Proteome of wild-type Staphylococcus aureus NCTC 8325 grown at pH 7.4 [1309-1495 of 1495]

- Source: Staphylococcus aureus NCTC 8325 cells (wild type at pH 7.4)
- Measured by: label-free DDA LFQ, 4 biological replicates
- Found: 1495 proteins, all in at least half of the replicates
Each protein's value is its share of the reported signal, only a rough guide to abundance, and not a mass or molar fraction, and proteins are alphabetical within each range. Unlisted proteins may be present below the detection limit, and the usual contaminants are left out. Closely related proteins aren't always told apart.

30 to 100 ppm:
Gene name	Name
arlS	Signal transduction histidine-protein kinase ArlS
hrtA	Putative hemin import ATP-binding protein HrtA
lipL	Octanoyl-[GcvH]:protein N-octanoyltransferase
SAOUHSC_00025	GRAM_POS_ANCHORING domain-containing protein
SAOUHSC_00179	Gfo/Idh/MocA family oxidoreductase
SAOUHSC_00429	MutT/nudix family protein, putative
SAOUHSC_00610	DUF1934 family protein
SAOUHSC_02003	Putative multidrug export ATP-binding/permease protein SAOUHSC_02003
SAOUHSC_02373	L-aspartate--L-methionine ligase
SAOUHSC_02719	ABC transporter ATP-binding protein
SAOUHSC_02976	Mannose-6-phosphate isomerase

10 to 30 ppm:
Gene	Protein name
acpS	Holo-[acyl-carrier-protein] synthase
alr2	Alanine racemase 2
araB	Ribulokinase
aroK	Shikimate kinase
dtd	D-aminoacyl-tRNA deacylase
ecfA2	Energy-coupling factor transporter ATP-binding protein EcfA2
ecfT	Energy-coupling factor transporter transmembrane protein EcfT
emp	Extracellular matrix protein-binding protein emp
graX	Auxiliary protein GraX
hlgC	Gamma-hemolysin component C
ilvD	Dihydroxy-acid dehydratase
isdC	Iron-regulated surface determinant protein C
isdH	Iron-regulated surface determinant protein H
lacA	Galactose-6-phosphate isomerase subunit LacA
leuB	3-isopropylmalate dehydrogenase
leuC	3-isopropylmalate dehydratase large subunit
miaB	tRNA-2-methylthio-N(6)-dimethylallyladenosine synthase
mobA	Probable molybdenum cofactor guanylyltransferase
murQ	N-acetylmuramic acid 6-phosphate etherase
perR	Peroxide-responsive repressor PerR
psuG	Pseudouridine-5-phosphate glycosidase
ptpB	Low molecular weight protein-tyrosine-phosphatase PtpB
rlmN	Probable dual-specificity RNA methyltransferase RlmN
rsgA	Small ribosomal subunit biogenesis GTPase RsgA
SAOUHSC_00022	YycH domain-containing protein
SAOUHSC_00023	YycI domain-containing protein
SAOUHSC_00056	HTH araC/xylS-type domain-containing protein
SAOUHSC_00058	MFS domain-containing protein
SAOUHSC_00107	Bifunctional metallophosphatase/5'-nucleotidase
SAOUHSC_00186	Lipoprotein, putative
SAOUHSC_00234	HTH gntR-type domain-containing protein
SAOUHSC_00236	6-phospho-beta-glucosidase, putative
SAOUHSC_00242	HTH lacI-type domain-containing protein
SAOUHSC_00244	Uncharacterized protein
SAOUHSC_00264	Type VII secretion system extracellular protein C
SAOUHSC_00301	Abhydrolase_3 domain-containing protein
SAOUHSC_00304	Bac_luciferase domain-containing protein
SAOUHSC_00317	Glycerol-3-phosphate transporter
SAOUHSC_00318	VOC domain-containing protein
SAOUHSC_00341	homocysteine desulfhydrase
SAOUHSC_00404	Uncharacterized lipoprotein SAOUHSC_00404
SAOUHSC_00433	YibE/F family protein
SAOUHSC_00436	NADH-glutamate synthase small subunit, putative
SAOUHSC_00450	Orn/Lys/Arg decarboxylase, putative
SAOUHSC_00497	HTH-type transcriptional regulator NorG
SAOUHSC_00565	YwdI family protein
SAOUHSC_00618	Uncharacterized protein
SAOUHSC_00633	Na_H_Exchanger domain-containing protein
SAOUHSC_00639	M50 family metallopeptidase
SAOUHSC_00667	ABC transporter ATP-binding protein, putative
SAOUHSC_00698	Na(+)/dicarboxylate symporter
SAOUHSC_00724	Chorismate binding enzyme, putative
SAOUHSC_00751	CHY-type domain-containing protein
SAOUHSC_00754	EMYY motif lipoprotein
SAOUHSC_00784	Tetratricopeptide repeat protein
SAOUHSC_00808	DUF5067 domain-containing protein
SAOUHSC_00818	Micrococcal nuclease
SAOUHSC_00860	5-nucleotidase family protein
SAOUHSC_00863	Cytosolic protein
SAOUHSC_00866	D-isomer specific 2-hydroxyacid dehydrogenase, NAD binding domain protein
SAOUHSC_00874	Disulfide oxidoreductase
SAOUHSC_00892	30S ribosomal protein S1
SAOUHSC_00902	Signal peptidase I
SAOUHSC_00949	Alanine:cation symporter family protein
SAOUHSC_01032	Cytochrome d ubiquinol oxidase, subunit II, putative
SAOUHSC_01130	YfcC family protein
SAOUHSC_01156	S4 RNA-binding domain-containing protein
SAOUHSC_01160	VOC domain-containing protein
SAOUHSC_01206	UPF0122 protein SAOUHSC_01206
SAOUHSC_01238	Phosphatidate cytidylyltransferase
SAOUHSC_01318	Uncharacterized protein
SAOUHSC_01376	SWIM-type domain-containing protein
SAOUHSC_01384	Phosphate-specific transport system accessory protein PhoU
SAOUHSC_01407	5-bromo-4-chloroindolyl phosphate hydrolase
SAOUHSC_01427	Probable CtpA-like serine protease
SAOUHSC_01443	RNase H domain-containing protein
SAOUHSC_01468	YpoC-like domain-containing protein
SAOUHSC_01474	CCA tRNA nucleotidyltransferase
SAOUHSC_01558	PVL orf 51-like protein
SAOUHSC_01579	Hypothetical phage protein
SAOUHSC_01600	HTH araC/xylS-type domain-containing protein
SAOUHSC_01716	Peptidase_U32_C domain-containing protein
SAOUHSC_01717	U32 family peptidase
SAOUHSC_01759	Cell shape-determining protein MreC
SAOUHSC_01761	DUF4930 family protein
SAOUHSC_01773	Uroporphyrinogen-III synthase
SAOUHSC_01781	Uncharacterized protein
SAOUHSC_01849	Acetoin utilization protein AcuC
SAOUHSC_01922	Uncharacterized protein
SAOUHSC_01932	Type I restriction-modification enzyme, S subunit, EcoA family, putative
SAOUHSC_01981	Histidine kinase
SAOUHSC_01984	Uncharacterized protein
SAOUHSC_02001	Aromatic acid exporter family protein
SAOUHSC_02070	Phi PV83 orf 19-like protein
SAOUHSC_02147	DUF4097 domain-containing protein
SAOUHSC_02148	DUF1700 domain-containing protein
SAOUHSC_02225	Conserved hypothetical phage protein
SAOUHSC_02250	Phage terminase, small subunit, putative
SAOUHSC_02269	Sucrose operon repressor, putative
SAOUHSC_02308	YdbS-like PH domain-containing protein
SAOUHSC_02389	Cation efflux family protein, putative
SAOUHSC_02397	ABC transporter, ATP-binding protein, putative
SAOUHSC_02420	MFS domain-containing protein
SAOUHSC_02428	Iron-regulated surface determinant protein F
SAOUHSC_02541	Molybdopterin-guanine dinucleotide biosynthesis protein MobB
SAOUHSC_02587	CAAX prenyl protease 2/Lysostaphin resistance protein A-like domain-containing protein
SAOUHSC_02589	MurR/RpiR family transcriptional regulator
SAOUHSC_02597	PTS system component, putative
SAOUHSC_02601	Na+/H+ antiporter, putative
SAOUHSC_02605	M20_dimer domain-containing protein
SAOUHSC_02608	HTH lysR-type domain-containing protein
SAOUHSC_02613	MOSC domain-containing protein
SAOUHSC_02630	Biotin_lipoyl_2 domain-containing protein
SAOUHSC_02633	Bcr/CflA family efflux transporter
SAOUHSC_02638	DUF218 domain-containing protein
SAOUHSC_02677	GAF domain-containing protein
SAOUHSC_02679	Respiratory nitrate reductase, delta subunit, putative
SAOUHSC_02691	Putative mRNA interferase YoeB
SAOUHSC_02718	ABC transporter ATP-binding protein
SAOUHSC_02726	Positive transcriptional activator, putative
SAOUHSC_02740	Drug transporter, putative
SAOUHSC_02809	Gluconate operon transcriptional repressor, putative
SAOUHSC_02814	Integral membrane protein
SAOUHSC_02872	Uncharacterized protein
SAOUHSC_02891	HTH tetR-type domain-containing protein
SAOUHSC_02899	Amidohydro-rel domain-containing protein
SAOUHSC_02905	DUF4176 domain-containing protein
SAOUHSC_02955	Sensor histidine kinase, putative
SAOUHSC_02974	Uncharacterized protein
SAOUHSC_02975	PTS system, fructose-specific IIABC component, putative
SAOUHSC_02995	Flavin_Reduct domain-containing protein
scpB	Segregation and condensation protein B
sspP	Staphopain A
tadA	tRNA-specific adenosine deaminase
tarA	N-acetylglucosaminyldiphosphoundecaprenol N-acetyl-beta-D-mannosaminyltransferase
tilS	tRNA(Ile)-lysidine synthase
tmcAL	tRNA(Met) cytidine acetate ligase
trpA	Tryptophan synthase alpha chain
trpB	Tryptophan synthase beta chain
truA	tRNA pseudouridine synthase A

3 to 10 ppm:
Gene	Name
hrtB	Putative hemin transport system permease protein HrtB
isaA	Probable transglycosylase IsaA
lacG	6-phospho-beta-galactosidase
mnhD2	Putative antiporter subunit mnhD2
nrdI	Protein NrdI
queF	NADPH-dependent 7-cyano-7-deazaguanine reductase
rbsD	D-ribose pyranase
recO	DNA repair protein RecO
rnmV	Ribonuclease M5
SAOUHSC_00105	Phosphonate ABC transporter, substrate-binding protein, putative
SAOUHSC_00190	GP-PDE domain-containing protein
SAOUHSC_00202	DUF488 domain-containing protein
SAOUHSC_00324	Ribosomal-protein-serine acetyltransferase, putative
SAOUHSC_00457	MTS domain-containing protein
SAOUHSC_00646	Penicillin-binding protein 4, putative
SAOUHSC_00670	Inorganic phosphate transporter
SAOUHSC_00762	Undecaprenyl/decaprenyl-phosphate alpha-N-acetylglucosaminyl 1-phosphate transferase
SAOUHSC_01245	Ribosomal_L7Ae domain-containing protein
SAOUHSC_01257	SDR family NAD(P)-dependent oxidoreductase
SAOUHSC_01476	MazG domain-containing protein
SAOUHSC_01670	Cytidine deaminase
SAOUHSC_02113	RNA methyltransferase, TrmA family, putative
SAOUHSC_02154	ABC transporter, ATP-binding protein, putative
SAOUHSC_02191	Phage major capsid protein, HK97 family
SAOUHSC_02217	Phi ETA orf 22-like protein
SAOUHSC_02231	Anti repressor
SAOUHSC_02257	Membrane anchored protein
SAOUHSC_02264	Accessory gene regulator protein C
SAOUHSC_02276	MutS domain V protein
SAOUHSC_02761	CPBP family intramembrane metalloprotease
SAOUHSC_02773	Transporter, putative
SAOUHSC_02898	SDR family NAD(P)-dependent oxidoreductase
SAOUHSC_02979	N-acetylmuramoyl-L-alanine amidase domain-containing protein SAOUHSC_02979
sbnF	2-[(L-alanin-3-ylcarbamoyl)methyl]-3-(2-aminoethylcarbamoyl)-2-hydroxypropanoate synthase

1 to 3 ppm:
Gene name	Protein name
lip2	Lipase 2
recU	Holliday junction resolvase RecU